**Mediator complex subunit 24 (MED24) in Chlorocebus sabaeus**

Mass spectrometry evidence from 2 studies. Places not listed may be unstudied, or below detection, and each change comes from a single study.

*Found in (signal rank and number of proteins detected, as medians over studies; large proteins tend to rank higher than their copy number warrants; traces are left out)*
Vero E6 cells  no. 1800 of 6100 (1 study)
Vero E6 cells (Chlorocebus sabaeus with Severe acute respiratory syndrome coronavirus 2)  no. 2400 of 6100 (1 study)
COS-7 cells  no. 5200 of 7900 (1 study)